**Dmel\CG5946 (NADH-cytochrome b5 reductase) in Drosophila melanogaster**

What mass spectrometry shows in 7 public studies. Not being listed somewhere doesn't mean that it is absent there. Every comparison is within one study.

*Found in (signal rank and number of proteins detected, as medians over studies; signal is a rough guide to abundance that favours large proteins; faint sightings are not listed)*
- whole body | #530 of 4300 (2 studies, 360 to 700)
- head | #630 of 5100 (2 studies, 410 to 850)
- prepupa | #800 of 6900 (1 study)
- larva | #770 of 5100 (2 studies, 550 to 1000)
- flight muscle | #590 of 2200 (1 study)

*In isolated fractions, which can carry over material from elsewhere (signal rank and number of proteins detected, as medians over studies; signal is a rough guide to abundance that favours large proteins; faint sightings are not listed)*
- Kc167 cells, nucleus | #1000 of 3600 (1 study)

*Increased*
- whole third instar Drosophila melanogaster larvae | heterozygous dilp1 mutation vs mtDNA mutator alone | 1.7-fold (n=4)
- whole third instar Drosophila melanogaster larvae | heterozygous tim14 mutation vs mtDNA mutator alone | 1.6-fold (n=4)